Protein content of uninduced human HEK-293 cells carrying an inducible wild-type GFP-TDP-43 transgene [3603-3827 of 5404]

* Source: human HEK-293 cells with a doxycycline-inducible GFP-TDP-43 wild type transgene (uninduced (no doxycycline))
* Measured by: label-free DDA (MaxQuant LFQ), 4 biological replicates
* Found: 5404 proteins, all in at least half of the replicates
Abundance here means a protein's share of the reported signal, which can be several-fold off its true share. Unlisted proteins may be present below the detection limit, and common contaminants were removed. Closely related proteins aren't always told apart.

rank,gene,description,share (ppm),found in
3603,YIPF5,Protein YIPF5,15,3/4
3604,CNNM3,Metal transporter CNNM3,15,4/4
3605,MRPL20,Large ribosomal subunit protein bL20m,15,4/4
3606,TUBB3,Tubulin beta-3 chain,15,4/4
3607,CSNK1G3,Casein kinase I isoform gamma-3,15,4/4
3608,MAPKAPK2,MAP kinase-activated protein kinase 2,15,4/4
3609,FKBP7,Peptidyl-prolyl cis-trans isomerase FKBP7,15,4/4
3610,KATNA1,Katanin p60 ATPase-containing subunit A1,15,4/4
3611,TPM1,Tropomyosin alpha-1 chain,15,4/4
3612,CANT1,Soluble calcium-activated nucleotidase 1,15,4/4
3613,TBCC,Tubulin-specific chaperone C,15,4/4
3614,TMEM126A,Transmembrane protein 126A,15,4/4
3615,RAMAC,RNA guanine-N7 methyltransferase activating subunit,15,4/4
3616,HIRIP3,HIRA-interacting protein 3,15,4/4
3617,SNX4,Sorting nexin-4,14,4/4
3618,INTS7,Integrator complex subunit 7,14,4/4
3619,ABLIM1,Actin-binding LIM protein 1,14,4/4
3620,TLE1,Transducin-like enhancer protein 1,14,4/4
3621,EFNB2,Ephrin-B2,14,3/4
3622,PPP6R2,Serine/threonine-protein phosphatase 6 regulatory subunit 2,14,4/4
3623,GNB4,Guanine nucleotide-binding protein subunit beta-4,14,4/4
3624,SEPTIN8,Septin-8,14,4/4
3625,SLC7A1,High affinity cationic amino acid transporter 1,14,4/4
3626,RPF1,Ribosome production factor 1,14,4/4
3627,MED8,Mediator of RNA polymerase II transcription subunit 8,14,4/4
3628,DDA1,DET1- and DDB1-associated protein 1,14,4/4
3629,EXD2,Exonuclease 3'-5' domain-containing protein 2,14,4/4
3630,PSME2,Proteasome activator complex subunit 2,14,4/4
3631,GMPR2,GMP reductase 2,14,4/4
3632,YOD1,Ubiquitin thioesterase OTU1,14,4/4
3633,ASDURF,ASNSD1 upstream open reading frame protein,14,4/4
3634,SLC39A10,Zinc transporter ZIP10,14,4/4
3635,GUSB,Beta-glucuronidase,14,4/4
3636,MAP4K4/MINK1,Mitogen-activated protein kinase kinase kinase kinase 4,14,4/4
3637,PARD6B,Partitioning defective 6 homolog beta,14,4/4
3638,CAPN7,Calpain-7,14,4/4
3639,HEMK2,Methyltransferase HEMK2,14,4/4
3640,ADO,2-aminoethanethiol dioxygenase,14,4/4
3641,APOOL,MICOS complex subunit MIC27,14,4/4
3642,AAGAB,Alpha- and gamma-adaptin-binding protein p34,14,4/4
3643,NUDT12,NAD-capped RNA hydrolase NUDT12,14,4/4
3644,GNAQ,Guanine nucleotide-binding protein G(q) subunit alpha,14,4/4
3645,DUS1L,tRNA-dihydrouridine(16/17) synthase [NAD(P)(+)]-like,14,4/4
3646,JUN,Transcription factor Jun,14,3/4
3647,PTBP3,Polypyrimidine tract-binding protein 3,14,4/4
3648,MINDY3,Ubiquitin carboxyl-terminal hydrolase MINDY-3,14,4/4
3649,HAX1,HCLS1-associated protein X-1,14,4/4
3650,GRK2,Beta-adrenergic receptor kinase 1,14,4/4
3651,UFSP2,Ufm1-specific protease 2,14,4/4
3652,LCMT2,tRNA wybutosine-synthesizing protein 4,14,4/4
3653,SIL1,Nucleotide exchange factor SIL1,14,4/4
3654,SYNRG,Synergin gamma,14,4/4
3655,BPHL,Serine hydrolase BPHL,14,4/4
3656,SMARCA2,SWI/SNF-related matrix-associated actin-dependent regulator of chromatin subfamily A member 2,14,4/4
3657,MICALL1,MICAL-like protein 1,14,4/4
3658,TK1,"Thymidine kinase, cytosolic",14,4/4
3659,CCDC51,Mitochondrial potassium channel,14,4/4
3660,PYCR3,Pyrroline-5-carboxylate reductase 3,14,4/4
3661,DBR1,Lariat debranching enzyme,14,4/4
3662,TRMT13,tRNA:m(4)X modification enzyme TRM13 homolog,14,4/4
3663,CENPU,Centromere protein U,14,4/4
3664,COG3,Conserved oligomeric Golgi complex subunit 3,14,4/4
3665,GRK6,G protein-coupled receptor kinase 6,14,4/4
3666,MIF4GD,MIF4G domain-containing protein,14,4/4
3667,MRPL40,Large ribosomal subunit protein mL40,14,4/4
3668,CHRAC1,Chromatin accessibility complex protein 1,14,4/4
3669,EMC3,ER membrane protein complex subunit 3,14,4/4
3670,ARL15,ADP-ribosylation factor-like protein 15,14,4/4
3671,GTPBP3,"5-taurinomethyluridine-[tRNA] synthase subunit GTPB3, mitochondrial",14,4/4
3672,VPS8,Vacuolar protein sorting-associated protein 8 homolog,14,3/4
3673,DNAH5,Dynein axonemal heavy chain 5,14,4/4
3674,TNRC6B,Trinucleotide repeat-containing gene 6B protein,14,4/4
3675,JMJD4,2-oxoglutarate and iron-dependent oxygenase JMJD4,14,4/4
3676,KDM2A,Lysine-specific demethylase 2A,14,4/4
3677,CTTNBP2NL,CTTNBP2 N-terminal-like protein,14,4/4
3678,FCHO2,F-BAR domain only protein 2,14,4/4
3679,NDUFS5,NADH dehydrogenase [ubiquinone] iron-sulfur protein 5,14,3/4
3680,RFX1,MHC class II regulatory factor RFX1,14,4/4
3681,SVIL,Supervillin,14,4/4
3682,L1RE1,LINE-1 retrotransposable element ORF1 protein,14,4/4
3683,EHMT2,Histone-lysine N-methyltransferase EHMT2,14,4/4
3684,QSER1,Glutamine and serine-rich protein 1,14,4/4
3685,PUS7L,Pseudouridylate synthase PUS7L,14,4/4
3686,PACS1,Phosphofurin acidic cluster sorting protein 1,14,4/4
3687,TBC1D24,TBC1 domain family member 24,14,4/4
3688,NTHL1,Endonuclease III-like protein 1,14,4/4
3689,VPS28,Vacuolar protein sorting-associated protein 28 homolog,14,4/4
3690,RBP1,Retinol-binding protein 1,14,4/4
3691,SRXN1,Sulfiredoxin-1,14,4/4
3692,NBAS,NBAS subunit of NRZ tethering complex,14,4/4
3693,CAND2,Cullin-associated NEDD8-dissociated protein 2,14,4/4
3694,PPP2R5A,Serine/threonine-protein phosphatase 2A 56 kDa regulatory subunit alpha isoform,14,4/4
3695,CCZ1/CCZ1B,Vacuolar fusion protein CCZ1 homolog,14,4/4
3696,CBX2,Chromobox protein homolog 2,14,4/4
3697,SPOUT1,28S rRNA (uridine-N(3))-methyltransferase,14,4/4
3698,ATG4B,Cysteine protease ATG4B,14,4/4
3699,ACTMAP,Actin maturation protease,14,4/4
3700,CFDP1,Craniofacial development protein 1,14,4/4
3701,SCCPDH,Saccharopine dehydrogenase-like oxidoreductase,14,4/4
3702,CLGN,Calmegin,14,4/4
3703,IFT25,Intraflagellar transport protein 25 homolog,14,4/4
3704,ARFIP2,Arfaptin-2,14,4/4
3705,PARP2,Poly [ADP-ribose] polymerase 2,14,4/4
3706,TAMM41,"Phosphatidate cytidylyltransferase, mitochondrial",14,4/4
3707,ARHGEF18,Rho guanine nucleotide exchange factor 18,14,4/4
3708,CHEK2,Serine/threonine-protein kinase Chk2,14,4/4
3709,WIPF2,WAS/WASL-interacting protein family member 2,14,4/4
3710,MEAK7,MTOR-associated protein MEAK7,13,4/4
3711,ADGRL2,Adhesion G protein-coupled receptor L2,13,4/4
3712,MED13,Mediator of RNA polymerase II transcription subunit 13,13,3/4
3713,PGM2L1,"Glucose 1,6-bisphosphate synthase",13,4/4
3714,RDH14,Retinol dehydrogenase 14,13,4/4
3715,ARRB2,Beta-arrestin-2,13,4/4
3716,ACSF2,"Medium-chain acyl-CoA ligase ACSF2, mitochondrial",13,4/4
3717,EXOC2,Exocyst complex component 2,13,4/4
3718,CACTIN,Splicing factor Cactin,13,4/4
3719,EIPR1,EARP and GARP complex-interacting protein 1,13,4/4
3720,GALM,Galactose mutarotase,13,4/4
3721,PHKA1,"Phosphorylase b kinase regulatory subunit alpha, skeletal muscle isoform",13,4/4
3722,EIF1AD,Probable RNA-binding protein EIF1AD,13,4/4
3723,SRA1,Steroid receptor RNA activator 1,13,4/4
3724,TIA1,Cytotoxic granule associated RNA binding protein TIA1,13,4/4
3725,FAM107B,Protein FAM107B,13,4/4
3726,RAB24,Ras-related protein Rab-24,13,4/4
3727,RPS6KA1,Ribosomal protein S6 kinase alpha-1,13,4/4
3728,CAVIN1,Caveolae-associated protein 1,13,4/4
3729,ZNF787,Zinc finger protein 787,13,4/4
3730,ADAMTS5,A disintegrin and metalloproteinase with thrombospondin motifs 5,13,3/4
3731,VARS2,"Valine--tRNA ligase, mitochondrial",13,4/4
3732,BCL10,B-cell lymphoma/leukemia 10,13,4/4
3733,MFN2,Mitofusin-2,13,4/4
3734,FSD1,Fibronectin type III and SPRY domain-containing protein 1,13,4/4
3735,STEAP3,Metalloreductase STEAP3,13,4/4
3736,HAUS5,HAUS augmin-like complex subunit 5,13,4/4
3737,NSMCE3,Non-structural maintenance of chromosomes element 3 homolog,13,4/4
3738,HSF1,Heat shock factor protein 1,13,4/4
3739,NFATC2IP,NFATC2-interacting protein,13,4/4
3740,PSME3IP1,PSME3-interacting protein,13,4/4
3741,TSC22D4,TSC22 domain family protein 4,13,4/4
3742,CTSA,Lysosomal protective protein,13,4/4
3743,RPS6KB1,Ribosomal protein S6 kinase beta-1,13,4/4
3744,NOA1,Nitric oxide-associated protein 1,13,4/4
3745,ETHE1,"Persulfide dioxygenase ETHE1, mitochondrial",13,4/4
3746,DHRS4,Dehydrogenase/reductase SDR family member 4,13,4/4
3747,ITGAV,Integrin alpha-V,13,4/4
3748,POLR3D,DNA-directed RNA polymerase III subunit RPC4,13,4/4
3749,MED23,Mediator of RNA polymerase II transcription subunit 23,13,4/4
3750,HMCES,Abasic site processing protein HMCES,13,4/4
3751,USP38,Ubiquitin carboxyl-terminal hydrolase 38,13,4/4
3752,NSMCE2,E3 SUMO-protein ligase NSE2,13,4/4
3753,STAT5B/STAT5A,Signal transducer and activator of transcription 5B,13,4/4
3754,ARPP19,cAMP-regulated phosphoprotein 19,13,3/4
3755,NR2F2/NR2F1,COUP transcription factor 2,13,4/4
3756,FLVCR1,Choline/ethanolamine transporter FLVCR1,13,4/4
3757,RPP38,Ribonuclease P protein subunit p38,13,3/4
3758,BORCS7,BLOC-1-related complex subunit 7,13,4/4
3759,SNRNP27,U4/U6.U5 small nuclear ribonucleoprotein 27 kDa protein,13,4/4
3760,PSAP,Prosaposin,13,4/4
3761,SLX9,Ribosome biogenesis protein SLX9 homolog,13,4/4
3762,CDC42EP1,Cdc42 effector protein 1,13,4/4
3763,TIMM17B,Mitochondrial import inner membrane translocase subunit Tim17-B,13,4/4
3764,ERMP1,Endoplasmic reticulum metallopeptidase 1,13,4/4
3765,SETD1A,Histone-lysine N-methyltransferase SETD1A,13,4/4
3766,ARPIN,Arpin,13,4/4
3767,MVB12A,Multivesicular body subunit 12A,13,4/4
3768,USF1,Upstream stimulatory factor 1,13,4/4
3769,VPS33B,Vacuolar protein sorting-associated protein 33B,13,4/4
3770,MAPRE3,Microtubule-associated protein RP/EB family member 3,13,4/4
3771,ACTBL2,Beta-actin-like protein 2,13,2/4
3772,TMEM65,Transmembrane protein 65,13,4/4
3773,ERCC3,General transcription and DNA repair factor IIH helicase/translocase subunit XPB,13,4/4
3774,RAB31,Ras-related protein Rab-31,13,4/4
3775,PISD,"Phosphatidylserine decarboxylase proenzyme, mitochondrial",13,3/4
3776,ABL2,Tyrosine-protein kinase ABL2,13,4/4
3777,EFNB1,Ephrin-B1,13,4/4
3778,MXRA7,Matrix-remodeling-associated protein 7,13,4/4
3779,MRPL51,Large ribosomal subunit protein mL51,13,4/4
3780,RHOT1,Mitochondrial Rho GTPase 1,13,3/4
3781,MZT2A/MZT2B,Mitotic-spindle organizing protein 2A,13,4/4
3782,ABCF3,ATP-binding cassette sub-family F member 3,13,4/4
3783,MPZL1,Myelin protein zero-like protein 1,13,4/4
3784,LMAN2L,VIP36-like protein,13,4/4
3785,QRSL1,"Glutamyl-tRNA(Gln) amidotransferase subunit A, mitochondrial",13,4/4
3786,VCPIP1,Deubiquitinating protein VCPIP1,13,4/4
3787,TRIM26,Tripartite motif-containing protein 26,13,4/4
3788,MTIF2,"Translation initiation factor IF-2, mitochondrial",13,4/4
3789,RWDD1,RWD domain-containing protein 1,13,4/4
3790,TRMU,Mitochondrial tRNA-specific 2-thiouridylase 1,13,4/4
3791,HINT3,Adenosine 5'-monophosphoramidase HINT3,13,4/4
3792,ZNF148,Zinc finger protein 148,13,3/4
3793,CARMIL2,"Capping protein, Arp2/3 and myosin-I linker protein 2",13,4/4
3794,LPCAT2,Lysophosphatidylcholine acyltransferase 2,13,4/4
3795,MAGT1,Dolichyl-diphosphooligosaccharide--protein glycosyltransferase subunit MAGT1,13,4/4
3796,ZFC3H1,Zinc finger C3H1 domain-containing protein,13,4/4
3797,CD99,CD99 antigen,13,3/4
3798,RNF213,E3 ubiquitin-protein ligase RNF213,13,4/4
3799,NCS1,Neuronal calcium sensor 1,13,4/4
3800,GET4,Golgi to ER traffic protein 4 homolog,13,4/4
3801,LANCL2,LanC-like protein 2,13,3/4
3802,ORC6,Origin recognition complex subunit 6,13,4/4
3803,PSMC3IP,Homologous-pairing protein 2 homolog,13,3/4
3804,CHD7,Chromodomain-helicase-DNA-binding protein 7,12,4/4
3805,ENTR1,Endosome-associated-trafficking regulator 1,12,4/4
3806,COL14A1,Collagen alpha-1(XIV) chain,12,4/4
3807,BLOC1S1,Biogenesis of lysosome-related organelles complex 1 subunit 1,12,4/4
3808,RUFY3,Protein RUFY3,12,4/4
3809,TRIM56,E3 ubiquitin-protein ligase TRIM56,12,4/4
3810,CCDC137,Coiled-coil domain-containing protein 137,12,4/4
3811,SEH1L,Nucleoporin SEH1,12,4/4
3812,MTHFS,5-formyltetrahydrofolate cyclo-ligase,12,4/4
3813,FBXO7,F-box only protein 7,12,4/4
3814,EXOG,"Nuclease EXOG, mitochondrial",12,4/4
3815,NIBAN1,Protein Niban 1,12,4/4
3816,CC2D1B,Coiled-coil and C2 domain-containing protein 1B,12,4/4
3817,TRAF2,TNF receptor-associated factor 2,12,4/4
3818,PRKAG1,5'-AMP-activated protein kinase subunit gamma-1,12,4/4
3819,PDCD10,Programmed cell death protein 10,12,4/4
3820,RFTN1,Raftlin,12,4/4
3821,CDC23,Cell division cycle protein 23 homolog,12,4/4
3822,MOB4,MOB-like protein phocein,12,3/4
3823,GFUS,GDP-L-fucose synthase,12,4/4
3824,QTRT1,Queuine tRNA-ribosyltransferase catalytic subunit 1,12,4/4
3825,AGPAT3,1-acyl-sn-glycerol-3-phosphate acyltransferase gamma,12,4/4
3826,DIAPH3,Protein diaphanous homolog 3,12,4/4
3827,ATG16L1,Autophagy-related protein 16-1,12,4/4